## Protein abundance in roots of Arabidopsis thaliana Col-0 seedlings under control conditions (rows 1–239 of 2871)

Arabidopsis thaliana Col-0 plants were grown for three weeks on half-strength MS medium with sucrose in sterile boxes under a 12 h light cycle, then moved to fresh control medium for a further day. Roots were cut from the shoots, frozen and ground, and their total protein was digested and measured by label-free mass spectrometry.

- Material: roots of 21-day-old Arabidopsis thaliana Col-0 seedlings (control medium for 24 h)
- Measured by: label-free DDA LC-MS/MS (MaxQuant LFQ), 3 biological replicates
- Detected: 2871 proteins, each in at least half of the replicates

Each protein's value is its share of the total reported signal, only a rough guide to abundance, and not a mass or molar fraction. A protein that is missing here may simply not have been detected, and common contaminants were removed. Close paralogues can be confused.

rank	symbol	description	amount (%)
1	BGLU23	Beta-glucosidase 23	2.7
2	GAPC1	Glyceraldehyde-3-phosphate dehydrogenase GAPC1, cytosolic	1.7
3	AT1G07930	GTP binding Elongation factor Tu family protein	1.2
4	MS1	5-methyltetrahydropteroyltriglutamate--homocysteine methyltransferase 1	1.1
5	ADH1	Alcohol dehydrogenase class-P	0.92
6	PER32	Peroxidase 32	0.91
7	NAI2	TSA1-like protein	0.86
8	ANN1	Annexin D1	0.81
9	FBA8	Fructose-bisphosphate aldolase 8, cytosolic	0.77
10	SAHH1	Adenosylhomocysteinase 1	0.72
11	HSP70-1	Heat shock 70 kDa protein 1	0.7
12	MLP34	MLP-like protein 34	0.69
13	LOS1	Elongation factor 2	0.68
14	At5g08690/At5g08670/At5g08680	ATP synthase subunit beta-2, mitochondrial	0.63
15	AT1G03220.1	Eukaryotic aspartyl protease family protein	0.63
16	MLP328	MLP-like protein 328	0.63
17	NSP1	Thiohydroximate-O-sulfate sulfur/sulfate-lyase (nitrile-forming) NSP1	0.61
18	JAL34	Jacalin-related lectin 34	0.6
19	ACT7	Actin-7	0.59
20	PCAP1	Plasma membrane-associated cation-binding protein 1	0.59
21	PGK3	Phosphoglycerate kinase 3, cytosolic	0.58
22	PBP1	PYK10-binding protein 1	0.58
23	VHA-A	V-type proton ATPase catalytic subunit A	0.58
24	BGLU22	Beta-glucosidase 22	0.57
25	ENO2	Bifunctional enolase 2/transcriptional activator	0.57
26	CAT3	Catalase-3	0.55
27	At1g07660	Histone H4	0.53
28	At1g78850	EP1-like glycoprotein 3	0.53
29	HSP90-3	Heat shock protein 90-3	0.51
30	APX1	L-ascorbate peroxidase 1, cytosolic	0.48
31	GSTF9	Glutathione S-transferase F9	0.46
32	PME3	Pectinesterase/pectinesterase inhibitor 3	0.46
33	PPC1	Phosphoenolpyruvate carboxylase 1	0.44
34	AHA1	ATPase 1, plasma membrane-type	0.44
35	PME18	Pectinesterase/pectinesterase inhibitor 18	0.44
36	PER23	Peroxidase 23	0.43
37	AAC1	ADP,ATP carrier protein 1, mitochondrial	0.43
38	PATL1	Patellin-1	0.42
39	GSTF10	Glutathione S-transferase F10	0.41
40	DJ1A	Protein DJ-1 homolog A	0.4
41	SUS4	Sucrose synthase 4	0.4
42	GLL22	GDSL esterase/lipase 22	0.39
43	CTIMC	Triosephosphate isomerase, cytosolic	0.39
44	MDH1	Malate dehydrogenase 1, cytoplasmic	0.39
45	NADP-ME2	NADP-dependent malic enzyme 2	0.38
46	GRF1	14-3-3-like protein GF14 chi	0.37
47	CICDH	Cytosolic isocitrate dehydrogenase [NADP]	0.37
48	PER57	Peroxidase 57	0.36
49	TGG5	Myrosinase 5	0.36
50	AT5G26280	TRAF-like family protein	0.35
51	PATL2	Patellin-2	0.35
52	JAL33	Jacalin-related lectin 33	0.34
53	VHA-B1	V-type proton ATPase subunit B1	0.33
54	CHC2	Clathrin heavy chain 2	0.33
55	PER22	Peroxidase 22	0.32
56	At2g31390	Probable fructokinase-1	0.32
57	At1g07790/At3g46030/At5g59910/…	Histone H2B.1	0.32
58	PER3	Peroxidase 3	0.31
59	ATPA	ATP synthase subunit alpha, mitochondrial	0.31
60	HIR3	Hypersensitive-induced response protein 3	0.29
61	GDH2	Glutamate dehydrogenase 2	0.29
62	TKL-1	Transketolase-1, chloroplastic	0.28
63	GRF10	14-3-3-like protein GF14 epsilon	0.28
64	PGDH1	D-3-phosphoglycerate dehydrogenase 1, chloroplastic	0.27
65	At4g16260	Probable glucan endo-1,3-beta-glucosidase At4g16260	0.27
66	RGP2	UDP-arabinopyranose mutase 2	0.26
67	PLDALPHA1	Phospholipase D alpha 1	0.26
68	CHI-B	Basic endochitinase B	0.26
69	AT1G50010	tubulin alpha-2 chain	0.25
70	atpB	ATP synthase subunit beta, chloroplastic	0.24
71	PER30	Peroxidase 30	0.24
72	GSTF2	Glutathione S-transferase F2	0.24
73	CAM6/CAM7	Calmodulin-6	0.24
74	RCA	Ribulose bisphosphate carboxylase/oxygenase activase, chloroplastic	0.23
75	ARP1	Large ribosomal subunit protein uL3z	0.23
76	EIF4A1/TIF4A-3	Eukaryotic initiation factor 4A-1	0.23
77	AT5G13420.1	Aldolase-type TIM barrel family protein	0.23
78	ACO3	Aconitate hydratase 3, mitochondrial	0.23
79	At3g16530	Lectin-like protein At3g16530	0.23
80	BIP2	Heat shock 70 kDa protein BIP2	0.22
81	RPS27AC/RPS27AB/RPS27AA	Ubiquitin-ribosomal protein eS31x fusion protein	0.22
82	TRX3	Thioredoxin H3	0.22
83	RD21A	Cysteine proteinase RD21A	0.22
84	AT5G44020.1	HAD superfamily%2C subfamily IIIB acid phosphatase	0.22
85	ASP2	Aspartate aminotransferase, cytoplasmic isozyme 1	0.21
86	LEC	Lectin-like protein LEC	0.21
87	PER69	Peroxidase 69	0.21
88	GLL23	Inactive GDSL esterase/lipase-like protein 23	0.21
89	AT5G62700.1	tubulin beta chain 3	0.2
90	PIP1-2	Aquaporin PIP1-2	0.2
91	CYP18-3	Peptidyl-prolyl cis-trans isomerase CYP18-3	0.2
92	ACT2/ACT8	Actin-2	0.2
93	MPPbeta	Probable mitochondrial-processing peptidase subunit beta, mitochondrial	0.19
94	PIP2-2	Aquaporin PIP2-2	0.19
95	ERD14	Dehydrin ERD14	0.19
96	GRF6	14-3-3-like protein G-BOX factor 14 lambda	0.19
97	BGLU21	Beta-glucosidase 21	0.19
98	BFRUCT3	Acid beta-fructofuranosidase 3, vacuolar	0.18
99	AT3G20370	TRAF-like family protein	0.18
100	SUS1	Sucrose synthase 1	0.18
101	FQR1	NAD(P)H dehydrogenase (quinone) FQR1	0.18
102	LHCB5	Chlorophyll a-b binding protein CP26, chloroplastic	0.18
103	CYP18-4	Peptidyl-prolyl cis-trans isomerase CYP18-4	0.18
104	PER27	Peroxidase 27	0.18
105	RPL9B	Large ribosomal subunit protein uL6z/uL6y	0.18
106	PGK1	Phosphoglycerate kinase 1, chloroplastic	0.18
107	LAP1	Leucine aminopeptidase 1	0.18
108	METK4	S-adenosylmethionine synthase 4	0.18
109	LHCB2.1/LHCB2.2/LHCB2.4	Chlorophyll a-b binding protein 2.1, chloroplastic	0.18
110	At2g44790	Uclacyanin-2	0.17
111	SHM4	Serine hydroxymethyltransferase 4	0.17
112	RPS4B/RPS4A	Small ribosomal subunit protein eS4y	0.17
113	KTI4	Kunitz trypsin inhibitor 4	0.17
114	AT1G70490.7	Ras-related small GTP-binding family protein	0.17
115	MPT3	Mitochondrial phosphate carrier protein 3, mitochondrial	0.17
116	PER71	Peroxidase 71	0.17
117	RPS3B	Small ribosomal subunit protein uS3y	0.17
118	At1g09640	Probable elongation factor 1-gamma 1	0.17
119	RPSaA	Small ribosomal subunit protein uS2z	0.17
120	At1g58270	TRAF-like family protein	0.17
121	NDK1	Nucleoside diphosphate kinase 1	0.17
122	ADK1	Adenosine kinase 1	0.17
123	APA1	Aspartic proteinase A1	0.16
124	CPN60	Chaperonin CPN60, mitochondrial	0.16
125	PLAT2	PLAT domain-containing protein 2	0.16
126	DHAR1	Glutathione S-transferase DHAR1, mitochondrial	0.16
127	OASA1	Cysteine synthase 1	0.16
128	At3g47520	Malate dehydrogenase, chloroplastic	0.16
129	At5g07030	Eukaryotic aspartyl protease family protein	0.16
130	GLX1	Lactoylglutathione lyase GLX1	0.16
131	At1g53240	Malate dehydrogenase 1, mitochondrial	0.16
132	RAN1/RAN3/RAN2	GTP-binding nuclear protein Ran-1	0.16
133	At2g36580	Pyruvate kinase family protein	0.15
134	At1g78830	EP1-like glycoprotein 2	0.15
135	PGD1	6-phosphogluconate dehydrogenase, decarboxylating 1, chloroplastic	0.15
136	RBG8	Glycine-rich RNA-binding protein 8	0.15
137	At2g32240	early endosome antigen	0.15
138	UGP2	UTP--glucose-1-phosphate uridylyltransferase 2	0.15
139	At4g23670	Polyketide cyclase/dehydrase and lipid transport superfamily protein	0.15
140	RPS2C	Small ribosomal subunit protein uS5x	0.15
141	DOX1	Alpha-dioxygenase 1	0.15
142	VHA-E1	V-type proton ATPase subunit E1	0.14
143	SIR	Assimilatory sulfite reductase (ferredoxin), chloroplastic	0.14
144	ABCG36	ABC transporter G family member 36	0.14
145	PGM1	2,3-bisphosphoglycerate-independent phosphoglycerate mutase 1	0.14
146	RPL18C	Large ribosomal subunit protein eL18x	0.14
147	TGG4	Myrosinase 4	0.14
148	RPL4A	Large ribosomal subunit protein uL4z	0.13
149	PER37	Peroxidase 37	0.13
150	AHB1	Anaerobic nitrite reductase AHB1	0.13
151	RACK1A	Small ribosomal subunit protein RACK1z	0.13
152	PATL3	Patellin-3	0.13
153	At1g54690/At1g08880	Probable histone H2AXb	0.13
154	VHA-C	V-type proton ATPase subunit C	0.13
155	IIL1	3-isopropylmalate dehydratase large subunit, chloroplastic	0.13
156	TCTP1	Translationally-controlled tumor protein 1	0.13
157	PIP2-4	Probable aquaporin PIP2-4	0.13
158	RPP0B/RPP0C/RPP0A	Large ribosomal subunit protein uL10y	0.13
159	FBA3	Fructose-bisphosphate aldolase 3, chloroplastic	0.13
160	MDAR5	Monodehydroascorbate reductase, chloroplastic/mitochondrial	0.13
161	VDAC1	Mitochondrial outer membrane protein porin 1	0.13
162	IMDH1	3-isopropylmalate dehydrogenase 1, chloroplastic	0.13
163	ALAAT1	Alanine aminotransferase 1, mitochondrial	0.12
164	psbC	Photosystem II CP43 reaction center protein	0.12
165	HTR2/At5g65350	Histone H3.1	0.12
166	RPS18A	Small ribosomal subunit protein uS13z/uS13y/uS13x	0.12
167	ACO2	Aconitate hydratase 2, mitochondrial	0.12
168	GAD1	Glutamate decarboxylase 1	0.12
169	At2g20420	Succinate--CoA ligase [ADP-forming] subunit beta, mitochondrial	0.12
170	CYP19-1	Peptidyl-prolyl cis-trans isomerase CYP19-1	0.12
171	GSTU19	Glutathione S-transferase U19	0.12
172	PDIL1-1	Protein disulfide isomerase-like 1-1	0.12
173	RPS3AA	Small ribosomal subunit protein eS1z	0.12
174	GAPC2	Glyceraldehyde-3-phosphate dehydrogenase GAPC2, cytosolic	0.12
175	HSP70-3	Heat shock 70 kDa protein 3	0.12
176	GRF3	14-3-3-like protein GF14 psi	0.12
177	FBA2	Fructose-bisphosphate aldolase 2, chloroplastic	0.12
178	COR47	Dehydrin COR47	0.12
179	psbB	Photosystem II CP47 reaction center protein	0.12
180	PIP2-1	Aquaporin PIP2-1	0.12
181	ELF5A-2	Eukaryotic translation initiation factor 5A-2	0.12
182	MDAR2	Monodehydroascorbate reductase 2	0.12
183	RPL7B	Large ribosomal subunit protein uL30y	0.11
184	MDAR1	Monodehydroascorbate reductase 1, peroxisomal	0.11
185	HSP90-7	Endoplasmin homolog	0.11
186	PER39	Peroxidase 39	0.11
187	HOL1	Thiocyanate methyltransferase 1	0.11
188	FER1	Ferritin-1, chloroplastic	0.11
189	XYLA	Xylose isomerase	0.11
190	RPS5A	Small ribosomal subunit protein uS7z	0.11
191	MPPalpha1	Probable mitochondrial-processing peptidase subunit alpha-1, mitochondrial	0.11
192	LPD2	Dihydrolipoyl dehydrogenase 2, mitochondrial	0.11
193	PLC2	Phosphoinositide phospholipase C 2	0.11
194	GLN1-2	Glutamine synthetase cytosolic isozyme 1-2	0.11
195	AT5G26260.1	TRAF-like family protein	0.11
196	CDC48A	Cell division control protein 48 homolog A	0.11
197	RPS8A	Small ribosomal subunit protein eS8z	0.11
198	RPS6B	Small ribosomal subunit protein eS6y	0.11
199	GLP4	Germin-like protein subfamily 2 member 1	0.11
200	PER45	Peroxidase 45	0.11
201	AT1G05250.1	Peroxidase superfamily protein	0.11
202	PDC1	Pyruvate decarboxylase 1	0.1
203	RPL5B	Large ribosomal subunit protein uL18y	0.1
204	AT4G15390	HXXXD-type acyl-transferase family protein	0.1
205	psbD	Photosystem II D2 protein	0.1
206	PSBO1	Oxygen-evolving enhancer protein 1-1, chloroplastic	0.1
207	GSTF8	Glutathione S-transferase F8, chloroplastic	0.1
208	FLA8	Fasciclin-like arabinogalactan protein 8	0.1
209	At3g58610	Ketol-acid reductoisomerase, chloroplastic	0.1
210	LOX1	Linoleate 9S-lipoxygenase 1	0.1
211	FBA6	Fructose-bisphosphate aldolase 6, cytosolic	0.098
212	At5g19510	Elongation factor 1-beta 2	0.098
213	GRF2	14-3-3-like protein GF14 omega	0.097
214	ATPC	ATP synthase subunit gamma, mitochondrial	0.096
215	HSP70-14	Heat shock 70 kDa protein 14	0.096
216	PSBQ1	Oxygen-evolving enhancer protein 3-1, chloroplastic	0.096
217	VHA-a3	V-type proton ATPase subunit a3	0.095
218	ACO1	Aconitate hydratase 1	0.095
219	PIP1-1	Aquaporin PIP1-1	0.094
220	GLN2	Glutamine synthetase, chloroplastic/mitochondrial	0.094
221	DBP	Remorin	0.094
222	PGI1	Glucose-6-phosphate isomerase 1, chloroplastic	0.094
223	RPS9B	Small ribosomal subunit protein uS4z	0.094
224	ATTI4	Defensin-like protein 196	0.094
225	OSCA3.1	Hyperosmolality-gated Ca2+ permeable channel 3.1	0.093
226	RPL12A	Large ribosomal subunit protein uL11z	0.093
227	RPL13B	Large ribosomal subunit protein eL13z	0.092
228	AVP1	Pyrophosphate-energized vacuolar membrane proton pump 1	0.091
229	PDIL2-1	Protein disulfide-isomerase like 2-1	0.091
230	RPL8C	Large ribosomal subunit protein uL2x	0.09
231	ASP5	Aspartate aminotransferase, chloroplastic	0.09
232	VHA-H	V-type proton ATPase subunit H	0.09
233	PER38	Peroxidase 38	0.089
234	ADH2	Alcohol dehydrogenase class-3	0.089
235	At5g13980	Probable alpha-mannosidase At5g13980	0.089
236	At5g38940	Germin-like protein subfamily 1 member 11	0.088
237	RGP1	UDP-arabinopyranose mutase 1	0.087
238	CPN60A1	Chaperonin 60 subunit alpha 1, chloroplastic	0.087
239	GSTF7	Glutathione S-transferase F7	0.086

The myrosinase-like beta-glucosidase BGLU23 (PYK10), which fills the ER bodies characteristic of Brassicaceae roots, leads the list, and its binding partner PBP1 and related jacalin lectins are also prominent. Glycolytic enzymes, alcohol dehydrogenase, class III peroxidases and pectin methylesterases fit a root tissue with an active cell wall. Photosynthetic proteins such as the light-harvesting protein LHCA3 are present at low levels, which may come from roots greening in the light or from small amounts of shoot tissue left on after separation.